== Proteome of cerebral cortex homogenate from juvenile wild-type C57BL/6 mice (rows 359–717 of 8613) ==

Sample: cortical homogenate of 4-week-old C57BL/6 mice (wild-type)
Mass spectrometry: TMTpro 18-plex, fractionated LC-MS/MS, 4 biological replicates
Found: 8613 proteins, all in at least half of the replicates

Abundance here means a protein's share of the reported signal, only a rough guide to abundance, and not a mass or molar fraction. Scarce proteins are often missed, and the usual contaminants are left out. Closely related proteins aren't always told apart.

359. Isoleucine--tRNA ligase, cytoplasmic (Iars1) [Q8BU30] — 0.047%
360. Septin-11 (Septin11) [Q8C1B7] — 0.047%
361. Elongation factor Tu, mitochondrial (Tufm) [Q8BFR5] — 0.047%
362. Dedicator of cytokinesis protein 3 (Dock3) [Q8CIQ7] — 0.047%
363. Oxidation resistance protein 1 (Oxr1) [Q4KMM3] — 0.047%
364. ATP-dependent RNA helicase A (Dhx9) [O70133] — 0.047%
365. Neuromodulin (Gap43) [P06837] — 0.047%
366. ATP synthase peripheral stalk subunit OSCP, mitochondrial (Atp5po) [Q9DB20] — 0.047%
367. Catenin beta-1 (Ctnnb1) [Q02248] — 0.046%
368. T-complex protein 1 subunit delta (Cct4) [P80315] — 0.046%
369. Guanine deaminase (Gda) [Q9R111] — 0.046%
370. CYFIP-related Rac1 interactor B (Cyrib) [Q921M7] — 0.046%
371. Calcium-transporting ATPase (Atp2b3) [Q0VF55] — 0.046%
372. Ezrin (Ezr) [P26040] — 0.046%
373. Serine/threonine-protein phosphatase 2A catalytic subunit beta isoform (Ppp2cb) [P62715] — 0.046%
374. Alpha-adducin (Add1) [Q9QYC0] — 0.046%
375. Non-selective voltage-gated ion channel VDAC3 (Vdac3) [Q60931] — 0.046%
376. Hepatoma-derived growth factor (Hdgf) [P51859] — 0.046%
377. SH3-containing GRB2-like protein 3-interacting protein 1 (Sgip1) [Q8VD37] — 0.046%
378. Importin subunit beta-1 (Kpnb1) [P70168] — 0.046%
379. Dynamin-3 (Dnm3) [Q8BZ98] — 0.046%
380. [F-actin]-monooxygenase MICAL3 (Mical3) [Q8CJ19] — 0.046%
381. Huntingtin (Htt) [P42859] — 0.045%
382. Phosphatidylethanolamine-binding protein 1 (Pebp1) [P70296] — 0.045%
383. Plastin-3 (Pls3) [Q99K51] — 0.045%
384. Prosaposin (Psap) [Q61207] — 0.045%
385. Metabotropic glycine receptor (Gpr158) [Q8C419] — 0.045%
386. Contactin-associated protein 1 (Cntnap1) [O54991] — 0.045%
387. Leukotriene A-4 hydrolase (Lta4h) [P24527] — 0.045%
388. Rootletin (Crocc) [Q8CJ40] — 0.045%
389. ADP/ATP translocase 2 (Slc25a5) [P51881] — 0.045%
390. Large ribosomal subunit protein uL3 (Rpl3) [P27659] — 0.045%
391. Isoleucine--tRNA ligase, mitochondrial (Iars2) [Q8BIJ6] — 0.045%
392. Tropomyosin alpha-3 chain (Tpm3) [P21107] — 0.045%
393. Serine/threonine-protein kinase PAK 1 (Pak1) [O88643] — 0.045%
394. Prohibitin 1 (Phb1) [P67778] — 0.045%
395. Leucine--tRNA ligase, cytoplasmic (Lars1) [Q8BMJ2] — 0.045%
396. Neurofascin (Nfasc) [A0A087WPX3] — 0.045%
397. Splicing factor 3B subunit 2 (Sf3b2) [Q3UJB0] — 0.044%
398. Splicing factor 3B subunit 1 (Sf3b1) [Q99NB9] — 0.044%
399. non-specific serine/threonine protein kinase (Tnik) [B2RQ80] — 0.044%
400. UMP-CMP kinase (Cmpk1) [Q9DBP5] — 0.044%
401. Sodium/calcium exchanger 2 (Slc8a2) [Q8K596] — 0.044%
402. Programmed cell death 6-interacting protein (Pdcd6ip) [Q9WU78] — 0.044%
403. NADP-dependent malic enzyme, mitochondrial (Me3) [Q8BMF3] — 0.044%
404. CAP-Gly domain-containing linker protein 2 (Clip2) [Q9Z0H8] — 0.044%
405. 14-3-3 protein gamma (Ywhag) [P61982] — 0.044%
406. Striatin (Strn) [O55106] — 0.044%
407. Phospholipid-transporting ATPase IA (Atp8a1) [P70704] — 0.043%
408. Acetyl-CoA carboxylase 1 (Acaca) [Q5SWU9] — 0.043%
409. Long-chain-fatty-acid--CoA ligase ACSBG1 (Acsbg1) [Q99PU5] — 0.043%
410. Vacuolar protein sorting-associated protein 35 (Vps35) [Q9EQH3] — 0.043%
411. Serine/threonine-protein kinase MARK2 (Mark2) [Q05512] — 0.043%
412. Rap guanine nucleotide exchange factor 2 (Rapgef2) [Q8CHG7] — 0.043%
413. D-beta-hydroxybutyrate dehydrogenase, mitochondrial (Bdh1) [Q80XN0] — 0.043%
414. Succinate dehydrogenase [ubiquinone] iron-sulfur subunit, mitochondrial (Sdhb) [Q9CQA3] — 0.043%
415. Nucleoprotein TPR (Tpr) [F6ZDS4] — 0.043%
416. 3-ketoacyl-CoA thiolase, mitochondrial (Acaa2) [Q8BWT1] — 0.043%
417. Peroxiredoxin-1 (Prdx1) [P35700] — 0.043%
418. Dihydrolipoyllysine-residue succinyltransferase component of 2-oxoglutarate dehydrogenase complex, mitochondrial (Dlst) [Q9D2G2] — 0.043%
419. Aspartate--tRNA ligase, cytoplasmic (Dars1) [Q922B2] — 0.043%
420. Protein transport protein Sec31A (Sec31a) [Q3UPL0] — 0.043%
421. GMP synthase [glutamine-hydrolyzing] (Gmps) [Q3THK7] — 0.043%
422. Far upstream element-binding protein 2 (Khsrp) [Q3U0V1] — 0.043%
423. Drebrin (Dbn1) [Q9QXS6] — 0.043%
424. Talin-1 (Tln1) [P26039] — 0.043%
425. Sacsin (Sacs) [Q9JLC8] — 0.042%
426. Glycogen debranching enzyme (Agl) [F8VPN4] — 0.042%
427. Centrosomal protein of 170 kDa protein B (Cep170b) [Q80U49] — 0.042%
428. 26S proteasome non-ATPase regulatory subunit 1 (Psmd1) [Q3TXS7] — 0.042%
429. T-complex protein 1 subunit zeta (Cct6a) [P80317] — 0.042%
430. Regulating synaptic membrane exocytosis protein 1 (Rims1) [Q99NE5] — 0.042%
431. Valine--tRNA ligase (Vars1) [Q9Z1Q9] — 0.042%
432. Basement membrane-specific heparan sulfate proteoglycan core protein (Hspg2) [Q05793] — 0.042%
433. UDP-N-acetylglucosamine--peptide N-acetylglucosaminyltransferase 110 kDa subunit (Ogt) [Q8CGY8] — 0.042%
434. 26S proteasome regulatory subunit 6A (Psmc3) [O88685] — 0.042%
435. Kinesin-1 heavy chain (Kif5b) [Q61768] — 0.042%
436. COP9 signalosome complex subunit 4 (Cops4) [O88544] — 0.042%
437. Myosin phosphatase Rho-interacting protein (Mprip) [Q5SWZ5] — 0.042%
438. IQ motif and SEC7 domain-containing protein 2 (Iqsec2) [Q5DU25] — 0.042%
439. Liprin-alpha-2 (Ppfia2) [Q8BSS9] — 0.042%
440. cAMP-dependent protein kinase type II-beta regulatory subunit (Prkar2b) [P31324] — 0.042%
441. Rho GDP-dissociation inhibitor 1 (Arhgdia) [Q99PT1] — 0.042%
442. Actin, alpha cardiac muscle 1 (Actc1/Acta1/Acta2/…) [P68033] — 0.042%
443. Glutamate receptor ionotropic, NMDA 1 (Grin1) [P35438] — 0.042%
444. Neural cell adhesion molecule L1 (L1cam) [P11627] — 0.042%
445. Myosin-14 (Myh14) [Q6URW6] — 0.042%
446. Atlastin-1 (Atl1) [Q8BH66] — 0.042%
447. Cortactin-binding protein 2 (Cttnbp2) [B9EJA2] — 0.042%
448. 26S proteasome non-ATPase regulatory subunit 11 (Psmd11) [Q8BG32] — 0.042%
449. Tenascin (Tnc) [Q80YX1] — 0.042%
450. Cytochrome c oxidase subunit 4 isoform 1, mitochondrial (Cox4i1) [P19783] — 0.042%
451. Protein disulfide-isomerase A4 (Pdia4) [P08003] — 0.042%
452. Afadin (Afdn) [Q9QZQ1] — 0.042%
453. RNA binding motif protein, X-linked-like-1 (Rbmxl1) [Q91VM5] — 0.041%
454. DNA topoisomerase 2-beta (Top2b) [Q64511] — 0.041%
455. Myosin-11 (Myh11) [A0A338P6K2] — 0.041%
456. Non-selective voltage-gated ion channel VDAC2 (Vdac2) [Q60930] — 0.041%
457. Metabotropic glutamate receptor 3 (Grm3) [Q9QYS2] — 0.041%
458. Complexin-2 (Cplx2) [P84086] — 0.041%
459. Gephyrin (Gphn) [A0JNY3] — 0.041%
460. Heterogeneous nuclear ribonucleoprotein Q (Hnrnpr) [Q8VHM5] — 0.041%
461. Glutamine amidotransferase-like class 1 domain-containing protein 3, mitochondrial (Gatd3) [Q9D172] — 0.041%
462. Calreticulin (Calr) [P14211] — 0.041%
463. Acyl-CoA-binding protein (Dbi) [P31786] — 0.041%
464. Protein furry homolog (Fry) [E9Q8I9] — 0.041%
465. 182 kDa tankyrase-1-binding protein (Tnks1bp1) [P58871] — 0.041%
466. SERPINE1 mRNA-binding protein 1 (Serbp1) [Q9CY58] — 0.041%
467. WD repeat-containing protein 47 (Wdr47) [Q8CGF6] — 0.041%
468. Sodium-driven chloride bicarbonate exchanger (Slc4a10) [Q5DTL9] — 0.041%
469. Glutamate receptor ionotropic, NMDA 2B (Grin2b) [Q01097] — 0.041%
470. Synaptic vesicle glycoprotein 2A (Sv2a) [Q9JIS5] — 0.04%
471. Serine--tRNA ligase, cytoplasmic (Sars1) [P26638] — 0.04%
472. Histone H2B type 1-F/J/L (H2bc7/H2bc12/Hist1h2bp/…) [P10853] — 0.04%
473. Golgi apparatus protein 1 (Glg1) [Q61543] — 0.04%
474. Brefeldin A-inhibited guanine nucleotide-exchange protein 1 (Arfgef1) [G3X9K3] — 0.04%
475. 26S proteasome regulatory subunit 6B (Psmc4) [P54775] — 0.04%
476. Sorbin and SH3 domain-containing protein 2 (Sorbs2) [Q3UTJ2] — 0.04%
477. Rabphilin-3A (Rph3a) [P47708] — 0.04%
478. T-complex protein 1 subunit alpha (Tcp1) [P11983] — 0.04%
479. Ephexin-1 (Ngef) [Q8CHT1] — 0.04%
480. Carbonyl reductase [NADPH] 1 (Cbr1) [P48758] — 0.04%
481. Adenylyl cyclase-associated protein 1 (Cap1) [P40124] — 0.04%
482. Protein PRRC2C (Prrc2c) [Q3TLH4] — 0.04%
483. NADH dehydrogenase [ubiquinone] 1 alpha subcomplex subunit 9, mitochondrial (Ndufa9) [Q9DC69] — 0.04%
484. Phosphatidylinositol transfer protein alpha isoform (Pitpna) [P53810] — 0.04%
485. Glycerol-3-phosphate dehydrogenase [NAD(+)], cytoplasmic (Gpd1) [P13707] — 0.04%
486. E3 ubiquitin-protein ligase MYCBP2 (Mycbp2) [Q7TPH6] — 0.04%
487. LanC-like protein 2 (Lancl2) [Q9JJK2] — 0.04%
488. Actin-related protein 3 (Actr3) [Q99JY9] — 0.04%
489. Protein kinase C alpha type (Prkca) [P20444] — 0.04%
490. Disks large homolog 3 (Dlg3) [P70175] — 0.04%
491. SLIT-ROBO Rho GTPase-activating protein 3 (Srgap3) [Q812A2] — 0.04%
492. Neurabin-1 (Ppp1r9a) [H3BJD6] — 0.039%
493. Unconventional myosin-VI (Myo6) [Q64331] — 0.039%
494. Inorganic pyrophosphatase (Ppa1) [Q9D819] — 0.039%
495. CUGBP, Elav-like family member 2 (Celf2) [V9GX43] — 0.039%
496. Voltage-dependent calcium channel subunit alpha-2/delta-3 (Cacna2d3) [Q9Z1L5] — 0.039%
497. Limbic system-associated membrane protein (Lsamp) [Q8BLK3] — 0.039%
498. Ras GTPase-activating protein-binding protein 2 (G3bp2) [P97379] — 0.039%
499. Heat shock-related 70 kDa protein 2 (Hspa2) [P17156] — 0.039%
500. Myelin expression factor 2 (Myef2) [Q8C854] — 0.039%
501. Staphylococcal nuclease domain-containing protein 1 (Snd1) [Q78PY7] — 0.039%
502. Alpha-actinin-2 (Actn2) [Q9JI91] — 0.039%
503. Vigilin (Hdlbp) [Q8VDJ3] — 0.039%
504. Paralemmin-1 (Palm) [Q9Z0P4] — 0.039%
505. AP-1 complex subunit beta-1 (Ap1b1) [O35643] — 0.039%
506. Auxilin (Dnajc6) [Q80TZ3] — 0.039%
507. Neutral alpha-glucosidase AB (Ganab) [Q8BHN3] — 0.039%
508. Receptor-type tyrosine-protein phosphatase S (Ptprs) [B0V2N1] — 0.039%
509. Epidermal growth factor receptor substrate 15-like 1 (Eps15l1) [Q60902] — 0.039%
510. Exportin-1 (Xpo1) [Q6P5F9] — 0.039%
511. Adhesion G protein-coupled receptor L1 (Adgrl1) [E9Q3V9] — 0.039%
512. Vimentin (Vim) [P20152] — 0.039%
513. Large ribosomal subunit protein uL18 (Rpl5) [P47962] — 0.039%
514. Elongation factor 1-delta (Eef1d) [P57776] — 0.039%
515. Trifunctional enzyme subunit beta, mitochondrial (Hadhb) [Q99JY0] — 0.039%
516. Alcohol dehydrogenase class-3 (Adh5) [P28474] — 0.039%
517. 26S proteasome non-ATPase regulatory subunit 3 (Psmd3) [P14685] — 0.039%
518. Hypoxia up-regulated protein 1 (Hyou1) [Q9JKR6] — 0.039%
519. Misshapen-like kinase 1 (Mink1) [Q9JM52] — 0.039%
520. Phytanoyl-CoA hydroxylase-interacting protein-like (Phyhipl) [Q8BGT8] — 0.038%
521. Disks large homolog 4 (Dlg4) [Q62108] — 0.038%
522. Serine/threonine-protein phosphatase 2A 55 kDa regulatory subunit B alpha isoform (Ppp2r2a) [Q6P1F6] — 0.038%
523. Transport and Golgi organization protein 1 homolog (Mia3) [Q8BI84] — 0.038%
524. 14-3-3 protein theta (Ywhaq) [P68254] — 0.038%
525. Regulator of nonsense transcripts 1 (Upf1) [Q9EPU0] — 0.038%
526. Mitochondrial 2-oxoglutarate/malate carrier protein (Slc25a11) [Q9CR62] — 0.038%
527. IQ motif and SEC7 domain-containing protein 1 (Iqsec1) [Q8R0S2] — 0.038%
528. General vesicular transport factor p115 (Uso1) [Q9Z1Z0] — 0.038%
529. Serine/arginine-rich splicing factor 1 (Srsf1) [Q6PDM2] — 0.038%
530. RAB11-binding protein RELCH (Relch) [Q148V7] — 0.038%
531. Plexin-D1 (Plxnd1) [Q3UH93] — 0.038%
532. CD166 antigen (Alcam) [Q61490] — 0.038%
533. Gamma-adducin (Add3) [Q9QYB5] — 0.038%
534. ATP-dependent RNA helicase DDX3X (Ddx3x/D1Pas1) [Q62167] — 0.038%
535. Laminin subunit gamma-1 (Lamc1) [P02468] — 0.038%
536. Enhancer trap locus 4 (Etl4) [E9QAU4] — 0.038%
537. Peptidyl-prolyl cis-trans isomerase B (Ppib) [P24369] — 0.038%
538. Cytosolic acyl coenzyme A thioester hydrolase (Acot7) [Q91V12] — 0.038%
539. Cold shock domain-containing protein E1 (Csde1) [Q91W50] — 0.038%
540. Cytosolic non-specific dipeptidase (Cndp2) [Q9D1A2] — 0.038%
541. Ketimine reductase mu-crystallin (Crym) [O54983] — 0.038%
542. Cytochrome c, somatic (Cycs) [P62897] — 0.038%
543. CCR4-NOT transcription complex subunit 1 (Cnot1) [Q6ZQ08] — 0.037%
544. Connector enhancer of kinase suppressor of ras 2 (Cnksr2) [Q80YA9] — 0.037%
545. Inactive dipeptidyl peptidase 10 (Dpp10) [Q6NXK7] — 0.037%
546. Dual E2 ubiquitin-conjugating enzyme/E3 ubiquitin-protein ligase BIRC6 (Birc6) [O88738] — 0.037%
547. Aldo-keto reductase family 1 member A1 (Akr1a1) [Q9JII6] — 0.037%
548. Neurexin-2 (Nrxn2) [E9Q7X7] — 0.037%
549. Phosphatidylinositol 4-phosphate 5-kinase type-1 gamma (Pip5k1c) [O70161] — 0.037%
550. Lon protease homolog, mitochondrial (Lonp1) [Q8CGK3] — 0.037%
551. 26S proteasome regulatory subunit 7 (Psmc2) [P46471] — 0.037%
552. Phosphofurin acidic cluster sorting protein 1 (Pacs1) [Q8K212] — 0.037%
553. Nitric oxide synthase 1 (Nos1) [Q9Z0J4] — 0.037%
554. Neurabin-2 (Ppp1r9b) [Q6R891] — 0.037%
555. Aminopeptidase B (Rnpep) [Q8VCT3] — 0.037%
556. Solute carrier family 12 member 2 (Slc12a2) [P55012] — 0.037%
557. Profilin-1 (Pfn1) [P62962] — 0.037%
558. Enoyl-CoA hydratase, mitochondrial (Echs1) [Q8BH95] — 0.037%
559. Apolipoprotein E (Apoe) [P08226] — 0.037%
560. Coronin-1A (Coro1a) [O89053] — 0.037%
561. Kinesin-like protein KIF2A (Kif2a) [P28740] — 0.037%
562. Rab3 GTPase-activating protein non-catalytic subunit (Rab3gap2) [Q8BMG7] — 0.037%
563. PH and SEC7 domain-containing protein 3 (Psd3) [Q2PFD7] — 0.037%
564. DCC-interacting protein 13-alpha (Appl1) [Q8K3H0] — 0.037%
565. Protein PALS2 (Pals2) [Q9JLB0] — 0.037%
566. Serine/threonine-protein phosphatase PP1-alpha catalytic subunit (Ppp1ca) [P62137] — 0.037%
567. Astrotactin-1 (Astn1) [Q61137] — 0.037%
568. Prohibitin-2 (Phb2) [O35129] — 0.037%
569. Secernin-1 (Scrn1) [Q9CZC8] — 0.037%
570. Peroxiredoxin-5, mitochondrial (Prdx5) [P99029] — 0.037%
571. Huntingtin-interacting protein 1-related protein (Hip1r) [Q9JKY5] — 0.037%
572. Thimet oligopeptidase (Thop1) [Q8C1A5] — 0.037%
573. RNA-binding protein FUS (Fus) [P56959] — 0.037%
574. Deubiquitinating protein VCPIP1 (Vcpip1) [Q8CDG3] — 0.036%
575. Hippocalcin-like protein 1 (Hpcal1) [P62748] — 0.036%
576. Obg-like ATPase 1 (Ola1) [Q9CZ30] — 0.036%
577. 26S proteasome regulatory subunit 4 (Psmc1) [P62192] — 0.036%
578. V-type proton ATPase subunit D (Atp6v1d) [P57746] — 0.036%
579. RasGAP-activating-like protein 1 (Rasal1) [Q9Z268] — 0.036%
580. Brefeldin A-inhibited guanine nucleotide-exchange protein 3 (Arfgef3) [Q3UGY8] — 0.036%
581. UDP-glucose:glycoprotein glucosyltransferase 1 (Uggt1) [Q6P5E4] — 0.036%
582. Bleomycin hydrolase (Blmh) [Q8R016] — 0.036%
583. Gelsolin (Gsn) [P13020] — 0.036%
584. Vesicle-associated membrane protein 2 (Vamp2) [P63044] — 0.036%
585. Ras-related protein Rab-3A (Rab3a) [P63011] — 0.036%
586. ATP-dependent 6-phosphofructokinase, liver type (Pfkl) [P12382] — 0.036%
587. Rab GTPase-binding effector protein 1 (Rabep1) [O35551] — 0.036%
588. Zona occludens protein 1 (Tjp1) [B9EHJ3] — 0.036%
589. Importin-5 (Ipo5) [Q8BKC5] — 0.036%
590. Cytoplasmic aconitate hydratase (Aco1) [P28271] — 0.036%
591. Methionine--tRNA ligase, cytoplasmic (Mars1) [Q68FL6] — 0.036%
592. DLG associated protein 2 (Dlgap2) [Q0VF59] — 0.036%
593. Alpha-soluble NSF attachment protein (Napa) [Q9DB05] — 0.036%
594. Arf-GAP with GTPase, ANK repeat and PH domain-containing protein 2 (Agap2) [Q3UHD9] — 0.036%
595. Neurexin-3 (Nrxn3) [Q6P9K9] — 0.036%
596. WD repeat and FYVE domain-containing protein 3 (Wdfy3) [Q6VNB8] — 0.036%
597. Exportin-2 (Cse1l) [Q9ERK4] — 0.036%
598. Disks large homolog 1 (Dlg1) [E9Q9H0] — 0.036%
599. Tetratricopeptide repeat protein 7B (Ttc7b) [E9Q6P5] — 0.035%
600. Guanine nucleotide-binding protein G(I)/G(S)/G(T) subunit beta-2 (Gnb2) [P62880] — 0.035%
601. Calbindin (Calb1) [P12658] — 0.035%
602. Plasma membrane calcium-transporting ATPase 4 (Atp2b4) [Q6Q477] — 0.035%
603. Leucine-rich glioma-inactivated protein 1 (Lgi1) [Q9JIA1] — 0.035%
604. Voltage-dependent P/Q-type calcium channel subunit alpha-1A (Cacna1a) [P97445] — 0.035%
605. NADP-dependent malic enzyme (Me1) [P06801] — 0.035%
606. Importin-7 (Ipo7) [Q9EPL8] — 0.035%
607. Glycerol kinase (Gk) [Q64516] — 0.035%
608. Monoglyceride lipase (Mgll) [E9Q3B9] — 0.035%
609. Fermitin family homolog 2 (Fermt2) [Q8CIB5] — 0.035%
610. Glutathione S-transferase Mu 1 (Gstm1) [P10649] — 0.035%
611. Mitochondrial glutamate carrier 1 (Slc25a22) [Q9D6M3] — 0.035%
612. Synaptic vesicle glycoprotein 2B (Sv2b) [Q8BG39] — 0.035%
613. Parkinson disease protein 7 homolog (Park7) [Q99LX0] — 0.035%
614. Roundabout homolog 2 (Robo2) [Q7TPD3] — 0.035%
615. 5'-nucleotidase domain-containing protein 3 (Nt5dc3) [Q3UHB1] — 0.035%
616. Carboxypeptidase E (Cpe) [Q00493] — 0.035%
617. ELKS/Rab6-interacting/CAST family member 1 (Erc1) [Q99MI1] — 0.035%
618. SLIT-ROBO Rho GTPase-activating protein 2 (Srgap2) [Q91Z67] — 0.035%
619. Protein O-GlcNAcase (Oga) [Q9EQQ9] — 0.035%
620. Serine/threonine-protein phosphatase 5 (Ppp5c) [Q60676] — 0.035%
621. F-actin-capping protein subunit alpha-2 (Capza2) [P47754] — 0.035%
622. Synaptotagmin-7 (Syt7) [A0A498WGM0] — 0.035%
623. Centrosomal protein of 170 kDa (Cep170) [Q6A065] — 0.035%
624. Dedicator of cytokinesis protein 4 (Dock4) [P59764] — 0.035%
625. Ras-related protein Rab-7a (Rab7a) [P51150] — 0.035%
626. Small ribosomal subunit protein eS1 (Rps3a) [P97351] — 0.035%
627. Intercellular adhesion molecule 5 (Icam5) [Q60625] — 0.035%
628. ArfGAP with SH3 domain, ankyrin repeat and PH domain1 (Asap1) [E9QMJ1] — 0.035%
629. Actin-related protein 2/3 complex subunit 1A (Arpc1a) [Q9R0Q6] — 0.035%
630. Septin-9 (Septin9) [Q80UG5] — 0.035%
631. Sodium/calcium exchanger 1 (Slc8a1) [Q68FL0] — 0.035%
632. Cullin-4B (Cul4b) [A2A432] — 0.034%
633. NSFL1 cofactor p47 (Nsfl1c) [Q9CZ44] — 0.034%
634. Sodium-dependent neutral amino acid transporter SLC6A17 (Slc6a17) [Q8BJI1] — 0.034%
635. Teneurin-4 (Tenm4) [Q3UHK6] — 0.034%
636. Disco-interacting protein 2 homolog B (Dip2b) [Q3UH60] — 0.034%
637. Zinc finger ZZ-type and EF-hand domain-containing protein 1 (Zzef1) [Q5SSH7] — 0.034%
638. Cullin-3 (Cul3) [Q9JLV5] — 0.034%
639. Beta-centractin (Actr1b) [Q8R5C5] — 0.034%
640. Adenosylhomocysteinase (Ahcy) [P50247] — 0.034%
641. Flotillin-2 (Flot2) [Q60634] — 0.034%
642. ATP synthase subunit gamma (Atp5c1) [A2AKU9] — 0.034%
643. Dolichyl-diphosphooligosaccharide--protein glycosyltransferase subunit 1 (Rpn1) [Q91YQ5] — 0.034%
644. 26S proteasome regulatory subunit 8 (Psmc5) [P62196] — 0.034%
645. Tyrosine-protein phosphatase non-receptor type substrate 1 (Sirpa) [P97797] — 0.034%
646. Asparagine--tRNA ligase, cytoplasmic (Nars1) [Q8BP47] — 0.034%
647. MAGUK p55 subfamily member 2 (Mpp2) [Q9WV34] — 0.034%
648. Calmodulin-regulated spectrin-associated protein 2 (Camsap2) [Q8C1B1] — 0.034%
649. Rho GTPase-activating protein 32 (Arhgap32) [Q811P8] — 0.034%
650. Actin-related protein 2 (Actr2) [P61161] — 0.034%
651. Acetyl-CoA acetyltransferase, mitochondrial (Acat1) [Q8QZT1] — 0.034%
652. Metabotropic glutamate receptor 5 (Grm5) [Q3UVX5] — 0.034%
653. Ubiquitin carboxyl-terminal hydrolase CYLD (Cyld) [Q80TQ2] — 0.034%
654. Actin-related protein 2/3 complex subunit 2 (Arpc2) [Q9CVB6] — 0.034%
655. Dipeptidyl peptidase 3 (Dpp3) [Q99KK7] — 0.034%
656. Src substrate cortactin (Cttn) [Q60598] — 0.034%
657. Heterogeneous nuclear ribonucleoprotein H2 (Hnrnph2) [P70333] — 0.034%
658. PC4 and SFRS1-interacting protein (Psip1) [Q99JF8] — 0.034%
659. Ras GTPase-activating-like protein IQGAP2 (Iqgap2) [Q3UQ44] — 0.034%
660. Cytochrome c oxidase subunit 2 (Mtco2) [P00405] — 0.034%
661. Kinesin light chain 1 (Klc1) [O88447] — 0.033%
662. Protein MON2 homolog (Mon2) [Q80TL7] — 0.033%
663. Threonine--tRNA ligase 1, cytoplasmic (Tars1) [Q9D0R2] — 0.033%
664. Catenin delta-2 (Ctnnd2) [O35927] — 0.033%
665. Cell adhesion molecule 1 (Cadm1) [Q8R5M8] — 0.033%
666. NADH dehydrogenase [ubiquinone] flavoprotein 1, mitochondrial (Ndufv1) [Q91YT0] — 0.033%
667. Microtubule cross-linking factor 3 (Mtcl3) [Q6NZL0] — 0.033%
668. Guanine nucleotide-binding protein G(I)/G(S)/G(O) subunit gamma-2 (Gng2) [P63213] — 0.033%
669. Alpha-aminoadipic semialdehyde dehydrogenase (Aldh7a1) [Q9DBF1] — 0.033%
670. Gamma-soluble NSF attachment protein (Napg) [Q9CWZ7] — 0.033%
671. Septin-5 (Septin5) [Q9Z2Q6] — 0.033%
672. Prolyl endopeptidase-like (Prepl) [Q8C167] — 0.033%
673. Tubulin alpha-4A chain (Tuba4a) [P68368] — 0.033%
674. Cullin-1 (Cul1) [Q9WTX6] — 0.033%
675. Poly(rC)-binding protein 2 (Pcbp2) [Q61990] — 0.033%
676. Eukaryotic translation initiation factor 4 gamma 2 (Eif4g2) [Q62448] — 0.033%
677. Protein transport protein Sec23A (Sec23a) [Q01405] — 0.033%
678. calcium/calmodulin-dependent protein kinase (Camk2g) [A0A2I3BQP6] — 0.033%
679. Tyrosine-protein phosphatase non-receptor type 11 (Ptpn11) [P35235] — 0.033%
680. Kelch repeat and BTB domain-containing protein 11 (Kbtbd11) [Q8BNW9] — 0.033%
681. Peptidyl-prolyl cis-trans isomerase D (Ppid) [Q9CR16] — 0.033%
682. Proteasome adapter and scaffold protein ECM29 (Ecpas) [Q6PDI5] — 0.033%
683. Glutathione S-transferase omega-1 (Gsto1) [O09131] — 0.033%
684. Rho GTPase-activating protein 44 (Arhgap44) [Q5SSM3] — 0.033%
685. Protein-L-isoaspartate(D-aspartate) O-methyltransferase (Pcmt1) [P23506] — 0.033%
686. Girdin (Ccdc88a) [Q5SNZ0] — 0.032%
687. Cullin-2 (Cul2) [Q9D4H8] — 0.032%
688. Inositol monophosphatase 1 (Impa1) [O55023] — 0.032%
689. Rho GTPase-activating protein 21 (Arhgap21) [Q6DFV3] — 0.032%
690. Diacylglycerol kinase beta (Dgkb) [Q6NS52] — 0.032%
691. Neurocan core protein (Ncan) [P55066] — 0.032%
692. Isoaspartyl peptidase/L-asparaginase (Asrgl1) [Q8C0M9] — 0.032%
693. Proliferation-associated protein 2G4 (Pa2g4) [P50580] — 0.032%
694. GRIP1 associated protein 1 (Gripap1) [A2AEW8] — 0.032%
695. SWI/SNF complex subunit SMARCC2 (Smarcc2) [Q6PDG5] — 0.032%
696. Rho guanine nucleotide exchange factor 7 (Arhgef7) [Q9ES28] — 0.032%
697. Nuclear mitotic apparatus protein 1 (Numa1) [E9Q7G0] — 0.032%
698. Presequence protease, mitochondrial (Pitrm1) [Q8K411] — 0.032%
699. BOS complex subunit NOMO1 (Nomo1) [Q6GQT9] — 0.032%
700. Exocyst complex component 4 (Exoc4) [O35382] — 0.032%
701. Calmodulin-3 (Calm3/Calm2/Calm1) [P0DP28] — 0.032%
702. Pyruvate dehydrogenase protein X component, mitochondrial (Pdhx) [Q8BKZ9] — 0.032%
703. Serine/threonine-protein kinase BRSK1 (Brsk1) [Q5RJI5] — 0.032%
704. Mitochondrial adenyl nucleotide antiporter SLC25A23 (Slc25a23) [Q6GQS1] — 0.032%
705. Oxysterol-binding protein-related protein 8 (Osbpl8) [B9EJ86] — 0.032%
706. PHD finger protein 24 (Phf24) [Q80TL4] — 0.032%
707. Hypoxanthine-guanine phosphoribosyltransferase (Hprt1) [P00493] — 0.032%
708. Glycerol-3-phosphate dehydrogenase 1-like protein (Gpd1l) [Q3ULJ0] — 0.032%
709. C-1-tetrahydrofolate synthase, cytoplasmic (Mthfd1) [Q922D8] — 0.032%
710. Tryptophan--tRNA ligase, cytoplasmic (Wars1) [P32921] — 0.032%
711. Ataxin-10 (Atxn10) [P28658] — 0.032%
712. Oxysterol-binding protein-related protein 1 (Osbpl1a) [Q91XL9] — 0.031%
713. Acylglycerol kinase, mitochondrial (Agk) [Q9ESW4] — 0.031%
714. Sideroflexin-3 (Sfxn3) [Q91V61] — 0.031%
715. D-3-phosphoglycerate dehydrogenase (Phgdh) [Q61753] — 0.031%
716. C-Jun-amino-terminal kinase-interacting protein 3 (Mapk8ip3) [Q9ESN9] — 0.031%
717. Guanine nucleotide-binding protein G(z) subunit alpha (Gnaz) [O70443] — 0.031%